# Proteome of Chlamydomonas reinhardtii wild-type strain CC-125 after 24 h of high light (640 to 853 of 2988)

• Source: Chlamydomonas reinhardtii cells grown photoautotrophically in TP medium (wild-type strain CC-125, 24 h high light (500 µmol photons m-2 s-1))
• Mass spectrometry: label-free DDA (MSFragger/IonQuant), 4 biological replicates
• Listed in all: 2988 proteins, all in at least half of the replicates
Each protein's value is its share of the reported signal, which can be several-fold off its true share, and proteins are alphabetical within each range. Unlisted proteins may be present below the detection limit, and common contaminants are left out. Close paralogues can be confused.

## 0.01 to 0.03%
gene	description
ADH5	Alcohol dehydrogenase___(1 of 2) 1.1.1.195 - Cinnamyl-alcohol dehydrogenase / CAD
AGG3	Aggregation 3___(1 of 4) K03809 - NAD(P)H dehydrogenase (quinone) (wrbA)
ALD5	Aldehyde dehydrogenase___(1 of 1) K00128 - aldehyde dehydrogenase (NAD+) (E1.2.1.3)
ALD8	Aldehyde dehydrogenase___(1 of 1) 1.2.1.27 - Methylmalonate-semialdehyde dehydrogenase (CoA acylating) / MSDH
ALS2	Acetolactate synthase, small subunit___(1 of 1) K01653 - acetolactate synthase I/III small subunit (E2.2.1.6S, ilvH, ilvN)
AMYA2	Alpha-amylase___(1 of 1) PTHR10357//PTHR10357:SF118 - ALPHA-AMYLASE // ALPHA-AMYLASE 2-RELATED
ANK22b	CR074 protein
APK1	Adenosine 5'-phosphosulfate kinase___(1 of 1) 2.7.1.25 - Adenylyl-sulfate kinase / APS kinase
ARS5	Arylsulfatase___(1 of 19) 3.1.6.1 - Arylsulfatase / Sulfatase
ATO1	Acetyl-CoA acyltransferase___(1 of 1) 2.3.1.16 - Acetyl-CoA C-acyltransferase / Beta-ketothiolase
ATP15	Mitochondrial F1F0 ATP synthase epsilon subunit___(1 of 1) K02135 - F-type H+-transporting ATPase subunit epsilon (ATPeF1E, ATP5E, ATP15)
ATPVH	Vacuolar ATP synthase subunit H___(1 of 1) K02144 - V-type H+-transporting ATPase subunit H (ATPeV1H)
ATS2	ATP-sulfurylase___(1 of 2) 2.7.7.4 - Sulfate adenylyltransferase / Sulfurylase
ATX1	copper chaperone___(1 of 1) K07213 - copper chaperone (ATOX1, ATX1, copZ)
CCT1	T-complex protein 1, alpha subunit___(1 of 1) K09493 - T-complex protein 1 subunit alpha (CCT1, TCP1)
CCT2	T-complex protein 1, beta subunit___(1 of 1) K09494 - T-complex protein 1 subunit beta (CCT2)
CCT3	T-complex protein 1, gamma subunit___(1 of 1) K09495 - T-complex protein 1 subunit gamma (CCT3, TRIC5)
CCT4	T-complex protein 1, delta subunit___(1 of 1) K09496 - T-complex protein 1 subunit delta (CCT4)
CCT6	T-complex protein 1, zeta subunit___(1 of 1) K09498 - T-complex protein 1 subunit zeta (CCT6)
CCT7	T-complex protein 1, eta subunit___(1 of 1) K09499 - T-complex protein 1 subunit eta (CCT7)
CFAP20	Cilia- and flagella-associated protein 20
CGL30	Conserved in the Green Lineage___(1 of 2) PTHR31407//PTHR31407:SF18 - FAMILY NOT NAMED // PSBP DOMAIN-CONTAINING PROTEIN 4, CHLOROPLASTIC
CGL38	Conserved in the Green Lineage
CHLI2	Magnesium chelatase subunit I, isoform 2___(1 of 2) PTHR32039//PTHR32039:SF9 - FAMILY NOT NAMED // MAGNESIUM-CHELATASE SUBUNIT CHLI-2, CHLOROPLASTIC
CHLRE_01g028850v5	(1 of 10) KOG1530 - Rhodanese-related sulfurtransferase
CHLRE_01g044600v5	(1 of 2) PF17047 - Synaptotagmin-like mitochondrial-lipid-binding domain (SMP_LBD)
CHLRE_01g055420v5	(1 of 1) K04354 - serine/threonine-protein phosphatase 2A regulatory subunit B (PPP2R2)
CHLRE_02g143635v5	unknown protein//
CHLRE_02g143650v5	unknown protein//
CHLRE_03g145507v5	unknown protein//
CHLRE_03g145747v5	Chorismate synthase___(1 of 1) 4.2.3.5 - Chorismate synthase / 5-enolpyruvylshikimate-3-phosphate phospholyase
CHLRE_03g146527v5	glutamate-5-semialdehyde dehydrogenase
CHLRE_03g168700v5	Phosphoglycolate phosphatase/4-nitrophenylphosphatase___(1 of 1) PTHR19288//PTHR19288:SF33 - 4-NITROPHENYLPHOSPHATASE-RELATED // PHOSPHOGLYCOLATE PHOSPHATASE 2
CHLRE_03g171100v5	unknown protein//
CHLRE_03g213537v5	(1 of 1) K01527 - nascent polypeptide-associated complex subunit beta (EGD1, BTF3)
CHLRE_04g219950v5	(1 of 2) KOG4307 - RNA binding protein RBM12/SWAN
CHLRE_04g220200v5	(1 of 1) PTHR16254:SF13 - K(+) EFFLUX ANTIPORTER 1, CHLOROPLASTIC-RELATED
CHLRE_04g221400v5	unknown protein//
CHLRE_05g234638v5	(1 of 1) 2.4.2.14 - Amidophosphoribosyltransferase / Phosphoribosyldiphosphate 5-amidotransferase
CHLRE_05g242350v5	P-type Ca(2+) transporter
CHLRE_06g251000v5	unknown protein//
CHLRE_06g255100v5	unknown protein//
CHLRE_06g278087v5	(1 of 4) PTHR16222//PTHR16222:SF17 - ADP-RIBOSYLGLYCOHYDROLASE // SUBFAMILY NOT NAMED
CHLRE_06g278125v5	Uncharacterized protein
CHLRE_06g278211v5	unknown protein//
CHLRE_06g278255v5	unknown protein//
CHLRE_06g279400v5	Serine carboxypeptidase___(1 of 3) K09645 - vitellogenic carboxypeptidase-like protein
CHLRE_06g282000v5	starch synthase
CHLRE_07g321750v5	unknown protein//
CHLRE_07g332450v5	(1 of 1) PTHR31528//PTHR31528:SF1 - FAMILY NOT NAMED // PYRIMIDINE PRECURSOR BIOSYNTHESIS ENZYME THI11-RELATED
CHLRE_07g335400v5	(1 of 1) PTHR19211//PTHR19211:SF7 - ATP-BINDING TRANSPORT PROTEIN-RELATED // ABC TRANSPORTER-RELATED PROTEIN
CHLRE_07g349350v5	unknown protein//
CHLRE_08g358540v5	(1 of 3) PF03703 - Bacterial PH domain (bPH_2)
CHLRE_08g361850v5	(1 of 1) PF05981 - CreA protein (CreA)
CHLRE_08g365632v5	Phosphoprotein phosphatase 2C-related___(1 of 14) KOG0698 - Serine/threonine protein phosphatase
CHLRE_08g368450v5	(1 of 1) K12667 - oligosaccharyltransferase complex subunit delta (ribophorin II) (SWP1, RPN2)
CHLRE_09g391023v5	(1 of 1) PTHR11668:SF240 - SERINE/THREONINE-PROTEIN PHOSPHATASE 2A CATALYTIC SUBUNIT A
CHLRE_09g394547v5	(1 of 4) 2.4.1.19 - Cyclomaltodextrin glucanotransferase / Cyclodextrin glycosyltransferase
CHLRE_09g401600v5	DNA/RNA-binding protein Alba-like domain-containing protein
CHLRE_09g406983v5	(1 of 6) PTHR13748//PTHR13748:SF4 - COBW-RELATED // COBW DOMAIN-CONTAINING PROTEIN DDB_G0274527
CHLRE_09g409500v5	(1 of 1) PTHR13516 - RIBONUCLEASE P SUBUNIT P25
CHLRE_09g410600v5	Phosphoprotein phosphatase 2C-related___(1 of 3) K17499 - protein phosphatase 1G
CHLRE_09g415800v5	(1 of 1) K16865 - programmed cell death protein 4 (PDCD4)
CHLRE_09g417200v5	(1 of 1) K15030 - translation initiation factor 3 subunit M (EIF3M)
CHLRE_10g423300v5	(1 of 1) 3.4.22.40 - Bleomycin hydrolase / Aminopeptidase C (Lactococcus lactis)
CHLRE_10g430501v5	(1 of 1) PTHR22904//PTHR22904:SF331 - TPR REPEAT CONTAINING PROTEIN // CARBOXYLATE CLAMP-TETRATRICOPEPTIDE REPEAT PROTEIN
CHLRE_10g443650v5	(1 of 1) K15627 - tether containing UBX domain for GLUT4 (ASPSCR1, ASPL)
CHLRE_10g456750v5	dehydroascorbate reductase___(1 of 1) 1.8.5.1
CHLRE_10g457700v5	calcium/calmodulin-dependent protein kinase type 1D-like___(1 of 1) K08794 - calcium/calmodulin-dependent protein kinase I (CAMK1)
CHLRE_10g458550v5	(1 of 1) PTHR33449//PTHR33449:SF1 - FAMILY NOT NAMED // NUCLEOID-ASSOCIATED PROTEIN YBAB
CHLRE_10g461900v5	Aldo/keto reductase___(1 of 2) PTHR11732:SF255 - ARYL-ALCOHOL DEHYDROGENASE YPL088W-RELATED
CHLRE_12g503300v5	(1 of 1) 4.1.1.21 - Phosphoribosylaminoimidazole carboxylase / AIR carboxylase
CHLRE_12g512000v5	(1 of 4) K06816 - golgi apparatus protein 1 (GLG1, ESL1)
CHLRE_12g534700v5	peptidylprolyl isomerase
CHLRE_12g541800v5	(1 of 2) 3.4.21.26 - Prolyl oligopeptidase / Prolyl endopeptidase
CHLRE_12g549350v5	unknown protein//
CHLRE_12g556250v5	Septin-like protein___(1 of 1) K16944 - septin 7 (SEPT7, CDC3)
CHLRE_13g562150v5	(1 of 1) PTHR23305:SF12 - GTP-BINDING PROTEIN-RELATED
CHLRE_13g603650v5	unknown protein//
CHLRE_14g614300v5	(1 of 1) 1.1.1.205 - IMP dehydrogenase / Inosinic acid dehydrogenase
CHLRE_14g617826v5	(1 of 2) PTHR14110:SF0 - MITOCHONDRIAL IMPORT INNER MEMBRANE TRANSLOCASE SUBUNIT TIM22
CHLRE_14g632775v5	(1 of 1) K03035 - 26S proteasome regulatory subunit N5 (PSMD12, RPN5)
CHLRE_15g636750v5	Glutathione S-transferase___(1 of 15) 2.5.1.18 - Glutathione transferase / S-(hydroxyalkyl)glutathione lyase
CHLRE_16g662702v5	(1 of 2) K14411 - RNA-binding protein Musashi (MSI)
CHLRE_16g680700v5	(1 of 1) PF12481 - Aluminium induced protein (DUF3700)
CHLRE_16g692901v5	(1 of 3) PTHR13748//PTHR13748:SF43 - COBW-RELATED // SUBFAMILY NOT NAMED
CHLRE_16g694850v5	Arginine biosynthesis bifunctional protein ArgJ, chloroplastic
CHLRE_16g695100v5	(1 of 1) PTHR10909//PTHR10909:SF331 - ELECTRON TRANSPORT OXIDOREDUCTASE // ACYL-COENZYME A OXIDASE 4, PEROXISOMAL
CHLRE_17g697450v5	(1 of 1) K15029 - translation initiation factor 3 subunit L (EIF3L)
CHLRE_17g706600v5	unknown protein//
CHLRE_17g707900v5	unknown protein//
CHLRE_19g750847v5	(1 of 1) PTHR10264//PTHR10264:SF27 - BAND 7 PROTEIN-RELATED // STOMATIN-LIKE PROTEIN 2, MITOCHONDRIAL
CHLRE_26g756797v5	(1 of 1) K02732 - 20S proteasome subunit beta 6 (PSMB1)
CIS1	Citrate synthase, mitochondrial___(1 of 1) PTHR11739:SF8 - CITRATE SYNTHASE, MITOCHONDRIAL
CLPB3	ClpB chaperone, Hsp100 family___(1 of 1) PTHR11638//PTHR11638:SF121 - ATP-DEPENDENT CLP PROTEASE // CHAPERONE PROTEIN CLPB3, CHLOROPLASTIC
clpP	ATP-dependent Clp protease proteolytic subunit
COPA1	Alpha subunit of COP-I complex___(1 of 1) K05236 - coatomer protein complex, subunit alpha (xenin) (COPA)
COPB1	Beta subunit of COP-I complex___(1 of 1) K17301 - coatomer, subunit beta (COPB1, SEC26)
COPB2	Beta' subunit of COP-I complex___(1 of 1) K17302 - coatomer, subunit beta' (COPB2, SEC27)
COPD1	Delta subunit of COP-I complex___(1 of 1) PTHR10121 - COATOMER SUBUNIT DELTA
COPG1	Gamma subunit of COP-I complex___(1 of 1) K17267 - coatomer protein complex, subunit gamma (COPG)
COX4	Mitochondrial cytochrome c oxidase subunit Vb, 13 kD___(1 of 1) PTHR10122 - CYTOCHROME C OXIDASE SUBUNIT 5B, MITOCHONDRIAL
CPLD20	Conserved in the Plant Lineage and Diatoms___(1 of 2) PF07082 - Protein of unknown function (DUF1350) (DUF1350)
CPLD42	conserved expressed membrane protein___(1 of 5) PF07466 - Protein of unknown function (DUF1517) (DUF1517)
CPLD48	Conserved in the Plant Lineage and Diatoms___(1 of 3) PF07386 - Protein of unknown function (DUF1499) (DUF1499)
CRB3	RNA-binding protein C3, CELF family, subunit of CHLAMY1___(1 of 2) K13207 - CUG-BP- and ETR3-like factor (CUGBP, BRUNOL, CELF)
Cre01.g066552.t1.1	(1 of 6) 3.5.1.52 - Peptide-N(4)-(N-acetyl-beta-glucosaminyl)asparagine amidase / N-oligosaccharide glycopeptidase
CTL3	Pherophorin with C-type lectin___(1 of 2) PF00059//PF12499 - Lectin C-type domain (Lectin_C) // Pherophorin (DUF3707)
CYC1	Ubiquinol:cytochrome c oxidoreductase cytochrome c1___(1 of 1) K00413 - ubiquinol-cytochrome c reductase cytochrome c1 subunit (CYC1, CYT1, petC)
DPS1	Dihydrodipicolinate synthase___(1 of 1) 4.3.3.7 - 4-hydroxy-tetrahydrodipicolinate synthase / Dihydrodipicolinate synthetase
DXS1	1-deoxy-D-xylulose 5-phosphate synthase, chloroplast precursor___(1 of 1) 2.2.1.7 - 1-deoxy-D-xylulose-5-phosphate synthase / DXP-synthase
EFG3	Translation elongation factor Tu family protein___(1 of 1) K03267 - peptide chain release factor subunit 3 (ERF3, GSPT)
EFP1	Organellar elongation factor P___(1 of 1) K02356 - elongation factor P (efp)
EIF1A	Eukaryotic translation initiation factor 1A, eIF-1A___(1 of 1) K03236 - translation initiation factor 1A (EIF1A)
EIF2A	Eukaryotic translation initiation factor 2 subunit 1, eIF2-alpha subunit___(1 of 1) K03237 - translation initiation factor 2 subunit 1 (EIF2S1)
EIF3A	Eukaryotic translation initiation factor 3, subunit A___(1 of 1) K03254 - translation initiation factor 3 subunit A (EIF3A)
EIF3B	Eukaryotic translation initiation factor 3, subunit B___(1 of 1) K03253 - translation initiation factor 3 subunit B (EIF3B)
EIF3E	Eukaryotic translation initiation factor 3, subunit E___(1 of 1) K03250 - translation initiation factor 3 subunit E (EIF3E, INT6)
EIF3G	Eukaryotic translation initiation factor 3, subunit G___(1 of 1) K03248 - translation initiation factor 3 subunit G (EIF3G)
EIF3H	Eukaryotic translation initiation factor 3, subunit H___(1 of 1) K03247 - translation initiation factor 3 subunit H (EIF3H)
EIF3X	Uncharacterized protein
EIF4G1	Eukaryotic translation initiation factor 4, gamma subunit___(1 of 2) K03260 - translation initiation factor 4G (EIF4G)
FAB2	plastid acyl-ACP desaturase___(1 of 2) K03921 - acyl- (DESA1)
FAP113	Membrane-associated hydroxyproline-rich glycoprotein 6___(1 of 2) PTHR16861 - GLYCOPROTEIN 38
FAP179	Flagellar Associated Protein 179___(1 of 6) K00799 - glutathione S-transferase (GST, gst)
FAP23	Cobalamin adenosyltransferase___(1 of 1) 2.5.1.17 - Cob(I)yrinic acid a,c-diamide adenosyltransferase / Cob(I)alamin adenosyltransferase
FAP280	Flagellar Associated Protein 280, transcriptional coactivator-like___(1 of 1) K03627 - putative transcription factor (MBF1)
FAP354	Rab-like GTP-Binding Flagellar Associated Protein 354___(1 of 1) K07877 - Ras-related protein Rab-2A (RAB2A)
FAP4	Flagellar Associated Protein 4___(1 of 1) PTHR11909//PTHR11909:SF154 - CASEIN KINASE-RELATED // PROTEIN KINASE FAMILY PROTEIN
FBA2	Fructose-1,6-bisphosphate aldolase___(1 of 2) PTHR11627:SF20 - FRUCTOSE-BISPHOSPHATE ALDOLASE
FDH2	
FER1	Pre-apoferritin___(1 of 2) K00522 - ferritin heavy chain (FTH1)
FKB15-4	Peptidyl-prolyl cis-trans isomerase, FKBP-type___(1 of 3) K09569 - FK506-binding protein 2
FLVB	thylakoid flavodiiron protein___(1 of 2) 1.5.3.22 - Coenzyme F420H(2) oxidase
FPS1	
GGPS	Geranylgeranyl pyrophosphate synthase, putative chloroplast precursor___(1 of 1) 2.5.1.29 - Geranylgeranyl diphosphate synthase / Geranylgeranyl-PP synthetase
GPX3	Glutathione peroxidase___(1 of 1) PTHR11592//PTHR11592:SF39 - GLUTATHIONE PEROXIDASE // SUBFAMILY NOT NAMED
GRX2	Glutaredoxin, CPYC type___(1 of 2) K03676 - glutaredoxin 3 (grxC, GLRX, GLRX2)
GSR2	Glutathione reductase___(1 of 2) 1.8.1.7 - Glutathione-disulfide reductase / NADPH:oxidized-glutathione oxidoreductase
GST2	
GWD2	alpha-glucan water dikinase___(1 of 5) 2.7.9.4 - Alpha-glucan, water dikinase / Starch-related R1 protein
HBD1	3-hydroxybutyrate dehydrogenase___(1 of 1) PTHR24322:SF513 - PROTEIN DHS-2, ISOFORM A
HCD1	3-hydroxyacyl-CoA dehydrogenase___(1 of 1) 5.1.2.3 - 3-hydroxybutyryl-CoA epimerase
HDH1	Histidinol dehydrogenase___(1 of 1) 1.1.1.23 - Histidinol dehydrogenase
HEL1	DEAD-box RNA helicase___(1 of 1) PTHR24031//PTHR24031:SF274 - RNA HELICASE // SUBFAMILY NOT NAMED
HEL14	DEAD/DEAH box helicase___(1 of 1) PTHR24031//PTHR24031:SF306 - RNA HELICASE // DEAD-BOX ATP-DEPENDENT RNA HELICASE 11
HSK2	Homoserine kinase___(1 of 1) K00872 - homoserine kinase (thrB1)
IDH3	Isocitrate dehydrogenase, NADP-dependent___(1 of 1) 1.1.1.42
IPB2	Importin beta-3 homolog___(1 of 1) PTHR10527:SF5 - FI07923P
LCI16	Early light-inducible protein___(1 of 6) PTHR14154//PTHR14154:SF5 - UPF0041 BRAIN PROTEIN 44-RELATED // EARLY LIGHT-INDUCED PROTEIN 1, CHLOROPLASTIC-RELATED
LCI2	Low-CO2 inducible protein___(1 of 1) PTHR24067//PTHR24067:SF41//PTHR31356 - UBIQUITIN-CONJUGATING ENZYME E2 // AKT-INTERACTING PROTEIN // FAMILY NOT NAMED
LMR1	LysM domain-containing protein
MCP11	Mitochondrial substrate carrier protein___(1 of 1) PTHR24089:SF223 - MITOCHONDRIAL SUBSTRATE CARRIER FAMILY PROTEIN G
MEC1	2-C-methyl-D-erythritol 2,4-cyclodiphosphate synthase___(1 of 1) 4.6.1.12 - 2-C-methyl-D-erythritol 2,4-cyclodiphosphate synthase / MECDP-synthase
METH	Cobalamin-independent methionine synthase___(1 of 1) 2.1.1.13 - Methionine synthase / Vitamin B12 methyltransferase
NAB1	
NOP58	Nucleolar protein, Component of C/D snoRNPs___(1 of 1) K14565 - nucleolar protein 58 (NOP58)
NSS3	Sodium:solute symporter___(1 of 1) PTHR11819//PTHR11819:SF159 - SODIUM/SOLUTE SYMPORTER // SUBFAMILY NOT NAMED
NUO5	NADH:ubiquinone oxidoreductase 24 kDa subunit___(1 of 1) K03943 - NADH dehydrogenase (ubiquinone) flavoprotein 2 (NDUFV2)
NUO7	NADH:ubiquinone oxidoreductase 49 kDa ND7 subunit___(1 of 1) K03935 - NADH dehydrogenase (ubiquinone) Fe-S protein 2 (NDUFS2)
NUO9	NADH:ubiquinone oxidoreductase ND9 subunit___(1 of 1) K03936 - NADH dehydrogenase (ubiquinone) Fe-S protein 3 (NDUFS3)
NUOA9	NADH:ubiquinone oxidoreductase 39 kDa subunit___(1 of 1) K03953 - NADH dehydrogenase (ubiquinone) 1 alpha subcomplex subunit 9 (NDUFA9)
NUOAF4	Complex I intermediate-associated CIA30 protein, mitochondrial___(1 of 3) PTHR15020//PTHR15020:SF11 - FLAVIN REDUCTASE-RELATED // UPF0659 PROTEIN YMR090W
NUOB18	NADH:ubiquinone oxidoreductase 10 kDa subunit___(1 of 1) K03963 - NADH dehydrogenase (ubiquinone) 1 beta subcomplex subunit 7 (NDUFB7)
NUOB22	NADH:ubiquinone oxidoreductase 14 kDa subunit___(1 of 1) K03965 - NADH dehydrogenase (ubiquinone) 1 beta subcomplex subunit 9 (NDUFB9)
NUOP1	NADH:ubiquinone oxidoreductase 10 kDa subunit
NUOP5	NADH:ubiquinone oxidoreductase 16 kDa subunit
NUOS4	NADH:ubiquinone oxidoreductase 18 kDa subunit___(1 of 2) K03937 - NADH dehydrogenase (ubiquinone) Fe-S protein 4 (NDUFS4)
OASTL4	O-acetylserine (Thiol)-lyase/cysteine synthase or Cysteine Synthase___(1 of 3) 2.5.1.47 - Cysteine synthase / OAS sulfhydrylase
PDC1	
PFK2	Phosphofructokinase___(1 of 3) K00850 - 6-phosphofructokinase 1 (pfkA, PFK)
PGM12	Phosphoglycerate mutase___(1 of 2) PTHR23029:SF12 - PHOSPHOMUTASE PMU1-RELATED
PGR5	Proton-gradient related___(1 of 1) PTHR35709//PTHR35709:SF1 - FAMILY NOT NAMED // PROTEIN PROTON GRADIENT REGULATION 5, CHLOROPLASTIC
PLAP10	Plastid lipid associated protein___(1 of 16) PF04755 - PAP_fibrillin (PAP_fibrillin)
PLSB1	Glycerol-3-phosphate acyltransferase, chloroplast precursor___(1 of 1) K00630 - glycerol-3-phosphate O-acyltransferase (ATS1)
PMM	Phophomannomutase___(1 of 1) K17497 - phosphomannomutase (PMM)
PNO1	Pyridine nucleotide-disulphide oxidoreductase___(1 of 1) 1.6.3.3 - NADH oxidase (H(2)O(2)-forming) / H(2)O(2)-forming NADH oxidase
POA1	20S proteasome alpha subunit A___(1 of 1) K02730 - 20S proteasome subunit alpha 1 (PSMA6)
POA2	20S proteasome alpha subunit B___(1 of 1) K02726 - 20S proteasome subunit alpha 2 (PSMA2)
POA7	20S proteasome alpha subunit G___(1 of 1) K02727 - 20S proteasome subunit alpha 7 (PSMA3)
ppa2	Soluble inorganic pyrophosphatase 2
PPX1	Protoporphyrinogen oxidase___(1 of 1) 1.3.3.4 - Protoporphyrinogen oxidase / Protoporphyrinogenase
PRMT2	
PRPL27	Chloroplast ribosomal protein L27___(1 of 2) K02899 - large subunit ribosomal protein L27 (RP-L27, MRPL27, rpmA)
PRX7	Peroxiredoxin___(1 of 3) K03386 - peroxiredoxin (alkyl hydroperoxide reductase subunit C)
PSBP4	PsbP-like protein anchored in thylakoid lumen___(1 of 14) PF01789 - PsbP (PsbP)
PSBP6	PsbP-like protein of thylakoid lumen___(1 of 1) PTHR31407//PTHR31407:SF7 - FAMILY NOT NAMED // PSBP DOMAIN-CONTAINING PROTEIN 5, CHLOROPLASTIC
PURM	Aminoimidazole Ribonucleotide synthetase___(1 of 1) 6.3.3.1 - Phosphoribosylformylglycinamidine cyclo-ligase / Phosphoribosylaminoimidazole synthetase
PYR5	Uridine 5'- monophosphate synthase___(1 of 1) 2.4.2.10 - Orotate phosphoribosyltransferase / Orotidylic acid phosphorylase
RFS2	Riboflavin synthase___(1 of 1) 2.5.1.78 - 6,7-dimethyl-8-ribityllumazine synthase / Lumazine synthase
RPN10	26S proteasome regulatory subunit___(1 of 1) K03029 - 26S proteasome regulatory subunit N10 (PSMD4, RPN10)
RPN3	26S proteasome regulatory subunit___(1 of 1) K03033 - 26S proteasome regulatory subunit N3 (PSMD3, RPN3)
SCLB1	Succinate-CoA ligase beta chain___(1 of 1) K01900 - succinyl-CoA synthetase beta subunit (LSC2)
SKP1	E3 ubiquitin ligase___(1 of 1) K03094 - S-phase kinase-associated protein 1 (SKP1, CBF3D)
SMP3	Small nuclear ribonucleoprotein SmE___(1 of 1) K11097 - small nuclear ribonucleoprotein E (SNRPE, SME)
SMP4	Small nuclear ribonucleoprotein SmD2___(1 of 1) K11096 - small nuclear ribonucleoprotein D2 (SNRPD2, SMD2)
SRS1	Serine/arginine-rich pre-mRNA splicing factor___(1 of 2) K12890 - splicing factor, arginine/serine-rich 1/9 (SFRS1_9)
SRS7	Serine/arginine-rich pre-mRNA splicing factor___(1 of 2) K12890 - splicing factor, arginine/serine-rich 1/9 (SFRS1_9)
SSS3	Soluble starch synthase___(1 of 5) K00703 - starch synthase (E2.4.1.21, glgA)
STA11	4-alpha-glucanotransferase___(1 of 1) PTHR32438//PTHR32438:SF5 - FAMILY NOT NAMED // 4-ALPHA-GLUCANOTRANSFERASE DPE1, CHLOROPLASTIC/AMYLOPLASTIC
SUI1A	Translation initiation protein___(1 of 1) K03113 - translation initiation factor 1 (EIF1, SUI1)
SUM1	Small ubiquitin-like modifier___(1 of 3) K12160 - small ubiquitin-related modifier (SUMO, SMT3)
TEF11	S-isoprenylcysteine O-methyltransferase___(1 of 2) PTHR12714//PTHR12714:SF5 - PROTEIN-S ISOPRENYLCYSTEINE O-METHYLTRANSFERASE // SUBFAMILY NOT NAMED
TOM20	
TOM40	40 kDa translocon at mitochondrial outer envelope membrane___(1 of 1) K11518 - mitochondrial import receptor subunit TOM40 (TOM40)
TRXO	Thioredoxin o___(1 of 1) PTHR10438:SF275 - THIOREDOXIN O1, MITOCHONDRIAL-RELATED
TSD2	Aspartyl-tRNA synthetase___(1 of 1) PTHR22594//PTHR22594:SF33 - ASPARTYL/LYSYL-TRNA SYNTHETASE // ASPARTATE--TRNA LIGASE, CYTOPLASMIC
TSS2	Seryl-tRNA(Sec) synthetase___(1 of 1) PTHR11778//PTHR11778:SF7 - SERYL-TRNA SYNTHETASE // SERINE--TRNA LIGASE, CYTOPLASMIC
TST1	Threonyl-tRNA synthetase___(1 of 1) PTHR11451:SF5 - THREONINE--TRNA LIGASE 1, CYTOPLASMIC-RELATED
TSV2	Valyl-tRNA synthetase___(1 of 1) PTHR11946//PTHR11946:SF5 - ISOLEUCYL, LEUCYL, TYROSYL, VALYL AND METHIONYL-TRNA SYNTHETASES // VALYL-TRNA SYNTHETASE, ISOFORM A
TXC1	Transcriptional coactivator-like protein___(1 of 1) K15979 - staphylococcal nuclease domain-containing protein 1 (SND1)
YPTC1	GTP-binding protein YPTC1
YPTC6	Ras-related protein YPTC6
ZYS4	Zygote-specific protein___(1 of 2) PF00397//PF12796 - WW domain (WW) // Ankyrin repeats (3 copies) (Ank_2)